# Plasmodium falciparum PF3D7_0503800 – 60S ribosomal protein L31 [Q8I463]

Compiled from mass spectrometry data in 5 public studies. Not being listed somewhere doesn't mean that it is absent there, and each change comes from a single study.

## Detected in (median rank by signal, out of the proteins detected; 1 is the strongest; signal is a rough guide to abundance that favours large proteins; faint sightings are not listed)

- gametocytes	no. 450 of 4300 (1 study)
- asexual blood stage (Plasmodium falciparum with Homo sapiens)	no. 720 of 5900 (1 study)
- cultured cells (Plasmodium falciparum with Homo sapiens)	no. 490 of 2500 (1 study)
- cultured cells	no. 630 of 3800 (2 studies, 250 to 1000)

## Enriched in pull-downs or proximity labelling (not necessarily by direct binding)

- anti-HA immunoprecipitates from Plasmodium falciparum DiCre clone II3 parasites in human erythrocytes at 16 h post-invasion; PfAP2-P-3HA pull-down vs control pull-down: 2.2-fold (n=3)